== Proteins secreted into conditioned medium by human HaCaT keratinocytes (1 to 223 of 1115) ==

HaCaT is a spontaneously immortalized, non-tumorigenic human skin keratinocyte line, widely used as a stand-in for normal epidermal keratinocytes. Medium conditioned by the cells was collected, concentrated on a 10 kDa filter and analysed by label-free mass spectrometry to catalogue the proteins they release. The study looked at this secretome as a baseline for the tissue surrounding cutaneous squamous cell carcinoma.

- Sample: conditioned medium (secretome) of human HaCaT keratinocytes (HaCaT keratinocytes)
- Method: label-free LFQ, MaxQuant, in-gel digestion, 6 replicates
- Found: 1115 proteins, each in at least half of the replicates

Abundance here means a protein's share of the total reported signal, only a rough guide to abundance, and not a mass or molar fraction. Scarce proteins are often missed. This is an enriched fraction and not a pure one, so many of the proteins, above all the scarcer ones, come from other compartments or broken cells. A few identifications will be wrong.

L-lactate dehydrogenase A chain (LDHA): 3.3%, known location: cytoplasm; Alpha-enolase (ENO1): 2.7%, known location: cytoplasm and cell membrane; Pyruvate kinase PKM (PKM): 2.4%, known location: cytoplasm and nucleus; Heat shock cognate 71 kDa protein (HSPA8): 2.3%, known location: cytoplasm and melanosome; Actin, cytoplasmic 1 (ACTB): 2.1%, known location: cytoplasm and cytoskeleton; Glyceraldehyde-3-phosphate dehydrogenase (GAPDH): 2.1%, known location: cytoplasm and cytosol; Transforming growth factor-beta-induced protein ig-h3 (TGFBI): 2%, known location: secreted and extracellular space; Heat shock protein HSP 90-alpha (HSP90AA1): 1.9%, known location: nucleus and cytoplasm; Gelsolin (GSN): 1.9%, known location: cytoplasm and cytoskeleton; Calsyntenin-1 (CLSTN1): 1.5%, known location: postsynaptic cell membrane and endoplasmic reticulum; Cathepsin D (CTSD): 1.5%, known location: lysosome and melanosome; Prelamin-A/C (LMNA): 1.5%, known location: nucleus and nucleoplasm; Heat shock 70 kDa protein 1B (HSPA1B/HSPA1A): 1.3%, known location: cytoplasm and cytoskeleton; Triosephosphate isomerase (TPI1): 1.2%, known location: cytoplasm; Serpin B5 (SERPINB5): 1.2%, known location: secreted and extracellular space; Phosphoglycerate kinase 1 (PGK1): 1%, known location: cytoplasm and cytosol; Transferrin receptor protein 1 (TFRC): 1%, known location: cell membrane and melanosome; Ezrin (EZR): 1%, known location: apical cell membrane and cell projection.
Alpha-actinin-4 (ACTN4): 0.96%, known location: nucleus and cytoplasm; cDNA FLJ78674, highly similar to Homo sapiens desmocollin type 4 (A8K6T3): 0.85%; Protein disulfide-isomerase A3 (PDIA3): 0.83%, known location: endoplasmic reticulum and melanosome; Glucose-6-phosphate isomerase (B4DVJ0): 0.8%; Fructose-bisphosphate aldolase A (ALDOA): 0.79%, known location: cytoplasm and myofibril; Galectin-3-binding protein (LGALS3BP): 0.79%, known location: secreted and extracellular space; CD109 antigen (CD109): 0.77%, known location: cell membrane; Protocadherin Fat 2 (FAT2): 0.64%, known location: cell membrane and cell junction; Peptidyl-prolyl cis-trans isomerase A (PPIA): 0.63%, known location: cytoplasm and secreted; Laminin subunit alpha-5 (LAMA5): 0.63%, known location: secreted and extracellular space; Rab GDP dissociation inhibitor beta (GDI2): 0.62%, known location: cytoplasm and membrane; 14-3-3 protein zeta/delta (YWHAZ): 0.61%, known location: cytoplasm and melanosome; Serpin B7 (SERPINB7): 0.6%, known location: cytoplasm; Laminin subunit alpha-3 (LAMA3): 0.6%, known location: secreted and extracellular space; Filamin-B (FLNB): 0.59%, known location: cytoplasm and cell cortex; Collagenase 3 (MMP13): 0.58%, known location: secreted and extracellular space; Endoplasmic reticulum chaperone BiP (HSPA5): 0.57%, known location: endoplasmic reticulum and melanosome; Heterogeneous nuclear ribonucleoproteins A2/B1 (HNRNPA2B1): 0.57%, known location: nucleus and nucleoplasm.
Glutathione S-transferase P (GSTP1): 0.55%, known location: cytoplasm and mitochondrion; Laminin subunit beta-3 (LAMB3): 0.54%, known location: secreted and extracellular space; Agrin (AGRN): 0.54%, known location: secreted and extracellular space; Extracellular matrix protein 1 (ECM1): 0.53%, known location: secreted and extracellular space; Heat shock protein HSP 90-beta (HSP90AB1): 0.51%, known location: cytoplasm and melanosome; Kunitz-type protease inhibitor 1 (SPINT1): 0.5%, known location: secreted and cytoplasm; Peptidyl-prolyl cis-trans isomerase B (PPIB): 0.5%, known location: virion and endoplasmic reticulum; Filamin-A (FLNA): 0.48%, known location: cytoplasm and cell cortex; Desmoglein-2 (DSG2): 0.47%, known location: cell membrane and cell junction; Glypican-1 (GPC1): 0.46%, known location: cell membrane and endosome; Kallikrein-10 (KLK10): 0.45%, known location: secreted; CD44 antigen (CD44): 0.45%, known location: cell membrane and cell projection; Elongation factor 2 (EEF2): 0.44%, known location: cytoplasm and nucleus; Glycogen phosphorylase, liver form (PYGL): 0.43%, known location: cytoplasm and cytosol; Annexin A2 (ANXA2/ANXA2P2): 0.42%, known location: secreted and extracellular space; CD166 antigen (ALCAM): 0.42%, known location: cell membrane and cell projection; EGF-containing fibulin-like extracellular matrix protein 1 (EFEMP1): 0.41%, known location: secreted and extracellular space; Plastin-3 (PLS3): 0.41%, known location: cytoplasm.
Phosphoglycerate mutase 1 (PGAM1): 0.4%; Peroxiredoxin-1 (PRDX1): 0.4%, known location: cytoplasm and melanosome; Proprotein convertase subtilisin/kexin type 9 (PCSK9): 0.4%, known location: cytoplasm and secreted; Laminin subunit gamma-1 (LAMC1): 0.38%, known location: secreted and extracellular space; Alpha-actinin-1 (ACTN1): 0.37%, known location: cytoplasm and cytoskeleton; Phosphoserine aminotransferase (PSAT1): 0.37%; Cofilin-1 (CFL1): 0.37%, known location: nucleus and cytoplasm; L-lactate dehydrogenase B chain (LDHB): 0.36%, known location: cytoplasm and mitochondrion; Elongation factor 1-alpha 1 (EEF1A1/EEF1A1P5): 0.35%, known location: cytoplasm and nucleus; Sulfhydryl oxidase 1 (QSOX1): 0.33%, known location: Golgi and secreted; Malate dehydrogenase, cytoplasmic (MDH1): 0.33%, known location: cytoplasm and cytosol; Plectin (PLEC): 0.33%, known location: cytoplasm and cytoskeleton; Laminin subunit beta-2 (LAMB2): 0.32%, known location: secreted and extracellular space; Nucleoside diphosphate kinase B (NME2/NME2P1): 0.32%, known location: cytoplasm and cell projection; Clusterin (CLU): 0.32%, known location: secreted and cytoplasm; Desmoglein-4 (DSG4): 0.32%, known location: cell membrane and cell junction; Profilin-1 (PFN1): 0.31%, known location: cytoplasm and cytoskeleton; Carbonic anhydrase 2 (CA2): 0.31%, known location: cytoplasm and cell membrane.
Serpin B13 (SERPINB13): 0.31%, known location: cytoplasm; Cadherin-1 (CDH1): 0.3%, known location: cell junction and adherens junction; Cathepsin B (B4DL49): 0.3%; 14-3-3 protein epsilon (YWHAE): 0.3%, known location: nucleus and cytoplasm; Fascin (FSCN1): 0.29%, known location: cytoplasm and cytosol; Ubiquitin-ribosomal protein eS31 fusion protein (RPS27A/UBA52): 0.29%, known location: cytoplasm and nucleus; Laminin subunit gamma-2 (LAMC2): 0.29%, known location: secreted and extracellular space; Aspartate aminotransferase, cytoplasmic (GOT1): 0.29%, known location: cytoplasm; Protein disulfide-isomerase (P4HB): 0.29%, known location: endoplasmic reticulum and melanosome; A0A024R9Q1: 0.28%; Prosaposin (PSAP): 0.28%, known location: lysosome and secreted; Plasminogen activator inhibitor 2 (SERPINB2): 0.28%, known location: cytoplasm and secreted; Leukotriene A-4 hydrolase (LTA4H): 0.28%, known location: cytoplasm; Elongation factor 1-gamma (EEF1G): 0.28%; Urokinase-type plasminogen activator (PLAU): 0.28%, known location: secreted; Heat shock 70 kDa protein 4 (HSPA4): 0.27%, known location: cytoplasm; Transitional endoplasmic reticulum ATPase (VCP): 0.26%, known location: cytoplasm and cytosol; Calreticulin (CALR): 0.26%, known location: endoplasmic reticulum and cytoplasm.
Matrix-remodeling-associated protein 5 (MXRA5): 0.26%, known location: secreted; Tripeptidyl-peptidase 1 (TPP1): 0.25%, known location: lysosome and melanosome; Transketolase (TKT): 0.25%; Procollagen-lysine,2-oxoglutarate 5-dioxygenase 1 (PLOD1): 0.25%, known location: rough endoplasmic reticulum membrane; Matrilin-2 (MATN2): 0.24%, known location: secreted; Epidermal growth factor receptor (EGFR): 0.24%, known location: cell membrane and endoplasmic reticulum; Proteasome subunit alpha type-7 (PSMA7): 0.24%, known location: cytoplasm and nucleus; Nucleolin (NCL): 0.24%, known location: nucleus and nucleolus; DNA damage-binding protein 1 (DDB1): 0.23%, known location: cytoplasm and nucleus; Fatty acid synthase (FASN): 0.23%, known location: cytoplasm and melanosome; Moesin (MSN): 0.23%, known location: cell membrane and cytoplasm; Heterogeneous nuclear ribonucleoprotein A1 (HNRNPA1/HNRNPA1L2): 0.22%, known location: nucleus and cytoplasm; Fructose-bisphosphate aldolase C (ALDOC): 0.22%; Cathepsin L2 (CTSV): 0.22%, known location: lysosome; Complement C3 (C3): 0.22%, known location: secreted and cell surface; Ras GTPase-activating-like protein IQGAP1 (IQGAP1): 0.22%, known location: cell membrane and nucleus; Amyloid beta precursor like protein 2 (APLP2): 0.22%, known location: cell membrane and nucleus; Receptor-type tyrosine-protein phosphatase S (PTPRS): 0.21%, known location: cell membrane and cell projection.
Glycogen phosphorylase, brain form (PYGB): 0.21%; Argininosuccinate synthase (ASS1): 0.2%, known location: cytoplasm and cytosol; Transaldolase (TALDO1): 0.2%, known location: nucleus and cytoplasm; Cadherin-3 (CDH3): 0.19%, known location: cell membrane; Serpin B6 (SERPINB6): 0.19%, known location: cytoplasm; Tubulin alpha-1B chain (TUBA1B): 0.19%, known location: cytoplasm and cytoskeleton; Ubiquitin-like modifier-activating enzyme 1 (UBA1): 0.19%, known location: cytoplasm and mitochondrion; Clathrin heavy chain 1 (CLTC): 0.19%, known location: cytoplasmic vesicle membrane and membrane; Legumain (LGMN): 0.18%, known location: lysosome; Inactive tyrosine-protein kinase 7 (PTK7): 0.18%, known location: membrane and cell junction; Proteasome subunit alpha type-6 (PSMA6): 0.18%, known location: cytoplasm and nucleus; Basal cell adhesion molecule (BCAM): 0.18%, known location: cell membrane; Metalloproteinase inhibitor 1 (TIMP1): 0.18%, known location: secreted; Adenylyl cyclase-associated protein 1 (CAP1): 0.17%, known location: cell membrane; Desmocollin-2 (DSC2): 0.17%, known location: cell membrane and cell junction; Insulin-like growth factor-binding protein 6 (IGFBP6): 0.17%, known location: secreted; Vinculin (VCL): 0.17%, known location: cell membrane and cell junction; Semaphorin-3A (SEMA3A): 0.17%, known location: secreted.
Heat shock protein 105 kDa (HSPH1): 0.16%, known location: cytoplasm; Endoplasmin (HSP90B1): 0.16%, known location: endoplasmic reticulum and sarcoplasmic reticulum lumen; DNA repair nuclease/redox regulator APEX1 (APEX1): 0.16%, known location: nucleus and nucleolus; Puromycin-sensitive aminopeptidase (NPEPPS): 0.16%, known location: cytoplasm and cytosol; Adenosylhomocysteinase (AHCY): 0.16%, known location: cytoplasm and melanosome; Cystatin-C (CST3): 0.15%, known location: secreted; Phosphatidylethanolamine-binding protein 1 (PEBP1): 0.15%, known location: cytoplasm; Coiled-coil domain-containing protein 80 (CCDC80): 0.15%, known location: secreted and extracellular space; Beta-hexosaminidase subunit alpha (HEXA): 0.15%, known location: lysosome; Dipeptidyl peptidase 1 (CTSC): 0.15%, known location: lysosome; Receptor-type tyrosine-protein phosphatase F (PTPRF): 0.15%, known location: membrane; Amino acid transporter heavy chain SLC3A2 (SLC3A2): 0.15%, known location: apical cell membrane and cell membrane; Dipeptidyl peptidase 3 (DPP3): 0.15%, known location: cytoplasm and cytosol; Fibronectin (FN1): 0.15%, known location: secreted and extracellular space; Aminopeptidase B (RNPEP): 0.14%, known location: secreted; Peroxiredoxin-6 (PRDX6): 0.14%, known location: cytoplasm and lysosome; Cytosolic non-specific dipeptidase (CNDP2): 0.14%, known location: cytoplasm; SPARC (SPARC): 0.14%, known location: secreted and extracellular space.
Proteasome subunit alpha type-4 (PSMA4): 0.14%, known location: cytoplasm and nucleus; NPC intracellular cholesterol transporter 2 (NPC2): 0.14%, known location: secreted and endoplasmic reticulum; Multifunctional procollagen lysine hydroxylase and glycosyltransferase LH3 (PLOD3): 0.14%, known location: rough endoplasmic reticulum and endoplasmic reticulum; Proteasome subunit beta type-1 (PSMB1): 0.14%, known location: cytoplasm and nucleus; Fibroblast growth factor-binding protein 1 (FGFBP1): 0.13%, known location: secreted and extracellular space; Purine nucleoside phosphorylase (PNP): 0.13%, known location: cytoplasm; Junction plakoglobin (JUP): 0.13%, known location: cell junction and adherens junction; Lysosomal protective protein (CTSA): 0.13%, known location: lysosome; Fibulin-1 (FBLN1): 0.13%, known location: secreted and extracellular space; Tropomyosin 3 (TPM3): 0.13%; Myosin-9 (MYH9): 0.13%, known location: cytoplasm and cytoskeleton; Insulin-like growth factor-binding protein 7 (IGFBP7): 0.13%, known location: secreted; 14-3-3 protein sigma (SFN): 0.13%, known location: cytoplasm and nucleus; Beta-hexosaminidase subunit beta (HEXB): 0.12%, known location: lysosome and cytoplasmic vesicle; Interstitial collagenase (MMP1): 0.12%, known location: secreted and extracellular space; Tubulin beta-4B chain (TUBB4B): 0.12%, known location: cytoplasm and cytoskeleton; Spliceosome RNA helicase DDX39B (DDX39B/DDX39A): 0.12%, known location: nucleus and cytoplasm; Proteasome subunit alpha type-3 (PSMA3): 0.12%, known location: cytoplasm and nucleus.
Basement membrane-specific heparan sulfate proteoglycan core protein (HSPG2): 0.12%, known location: secreted and extracellular space; Serpin H1 (SERPINH1): 0.12%, known location: endoplasmic reticulum; Desmocollin-3 (DSC3): 0.12%, known location: cell membrane and cell junction; 72 kDa type IV collagenase (MMP2): 0.12%, known location: secreted and extracellular space; Beta-2-microglobulin (B2M): 0.11%, known location: secreted and cell surface; Proteasome subunit alpha type-1 (PSMA1): 0.11%, known location: cytoplasm and nucleus; Pro-cathepsin H (CTSH): 0.11%, known location: lysosome; Malate dehydrogenase, mitochondrial (MDH2): 0.11%, known location: mitochondrion; Proliferation-associated protein 2G4 (PA2G4): 0.11%, known location: cytoplasm and nucleus; Splicing factor 3B subunit 3 (SF3B3): 0.11%, known location: nucleus; Macrophage metalloelastase (MMP12): 0.11%, known location: secreted and extracellular space; Neutrophil gelatinase-associated lipocalin (LCN2): 0.11%, known location: secreted and cytoplasmic granule lumen; Neutral alpha-glucosidase AB (GANAB): 0.11%, known location: endoplasmic reticulum and Golgi; Desmoglein-3 (DSG3): 0.11%, known location: cell membrane and cell junction; Proteasome subunit alpha type-5 (PSMA5): 0.11%, known location: cytoplasm and nucleus; 14-3-3 protein gamma (YWHAG): 0.11%, known location: cytoplasm and cytosol; CD9 antigen (CD9): 0.11%, known location: cell membrane and membrane; 6-phosphogluconate dehydrogenase, decarboxylating (PGD): 0.11%, known location: cytoplasm.
Keratin, type II cytoskeletal 1 (KRT1): 0.11%, known location: cell membrane and cytoplasm; Histone H4 (H4C1): 0.11%, known location: nucleus and chromosome; T-complex protein 1 subunit theta (CCT8): 0.1%, known location: cytoplasm and cytoskeleton; Suppressor of tumorigenicity 14 protein (ST14): 0.1%, known location: membrane; Isocitrate dehydrogenase [NADP] cytoplasmic (IDH1): 0.1%, known location: cytoplasm and cytosol; Spondin-2 (SPON2): 0.1%, known location: secreted and extracellular space; Amyloid-beta precursor protein (APP): 0.1%, known location: cell membrane and membrane; Eukaryotic initiation factor 4A-I (EIF4A1): 0.1%, known location: cytoplasm and perinuclear region; Creatine kinase U-type, mitochondrial (CKMT1A): 0.1%, known location: mitochondrion; Contactin-1 (CNTN1): 0.099%, known location: cell membrane; Nicotinamide phosphoribosyltransferase (NAMPT): 0.099%, known location: nucleus and cytoplasm; Interleukin enhancer-binding factor 3 (ILF3): 0.098%, known location: nucleus and nucleolus; Tubulointerstitial nephritis antigen-like (TINAGL1): 0.097%, known location: secreted; Retinaldehyde dehydrogenase 3 (ALDH1A3): 0.097%, known location: cytoplasm; Involucrin (IVL): 0.096%, known location: cytoplasm; Spectrin alpha chain, non-erythrocytic 1 (SPTAN1): 0.096%, known location: cytoplasm and cytoskeleton; Polyadenylate-binding protein 1 (PABPC1): 0.096%, known location: cytoplasm and stress granule; Insulin-like growth factor-binding protein 3 (IGFBP3): 0.095%, known location: secreted and nucleus.
Laminin subunit beta-1 (LAMB1): 0.094%, known location: secreted and extracellular space; Bifunctional purine biosynthesis protein ATIC (ATIC): 0.094%, known location: cytoplasm and cytosol; Gamma-glutamyl hydrolase (GGH): 0.092%, known location: secreted and extracellular space; Large ribosomal subunit protein uL1 (RPL10A): 0.092%, known location: cytoplasm; Protein disulfide-isomerase A4 (PDIA4): 0.092%, known location: endoplasmic reticulum and melanosome; Chloride intracellular channel protein 1 (CLIC1): 0.09%, known location: nucleus and cytoplasm; Cullin-associated NEDD8-dissociated protein 1 (CAND1): 0.09%, known location: cytoplasm and nucleus; GTP-binding nuclear protein Ran (RAN): 0.09%, known location: nucleus and cytoplasm; Glutathione synthetase (GSS): 0.09%; Peptidyl-prolyl cis-trans isomerase FKBP4 (FKBP4): 0.089%, known location: cytoplasm and cytosol; Nucleophosmin (NPM1): 0.089%, known location: nucleus and nucleolus; Aspartate aminotransferase, mitochondrial (GOT2): 0.089%, known location: mitochondrion and cell membrane; Neuroblast differentiation-associated protein AHNAK (AHNAK): 0.088%, known location: nucleus; Dystroglycan 1 (DAG1): 0.086%, known location: secreted and extracellular space; Lysosomal acid lipase/cholesteryl ester hydrolase (LIPA): 0.086%, known location: lysosome; Carbonyl reductase [NADPH] 1 (CBR1): 0.086%, known location: cytoplasm; Fumarate hydratase, mitochondrial (FH): 0.086%, known location: mitochondrion and cytoplasm; Parkinson disease protein 7 (PARK7): 0.086%, known location: cell membrane and cytoplasm.
Proteasome subunit alpha type-2 (PSMA2): 0.086%, known location: cytoplasm and nucleus; Proteasome subunit beta type-5 (PSMB5): 0.086%, known location: cytoplasm and nucleus; Lysine--tRNA ligase (KARS1): 0.085%, known location: cytoplasm and cytosol; Kallikrein-5 (KLK5): 0.084%, known location: secreted; Leukocyte elastase inhibitor (SERPINB1): 0.083%, known location: secreted and cytoplasm; Spectrin beta chain, non-erythrocytic 1 (SPTBN1): 0.083%, known location: cytoplasm and cytoskeleton; Syndecan-4 (SDC4): 0.082%, known location: membrane and secreted.

Glycolytic enzymes (LDHA, ENO1, PKM, GAPDH) and chaperones lead the list. These are common in conditioned media, where they arrive through vesicles or from cells that lyse, so not every protein here is classically secreted. Alongside them are typical keratinocyte products: TGFBI, the laminin-332 chains LAMA3 and LAMB3, KLK10 and the serpins SERPINB5 and SERPINB7.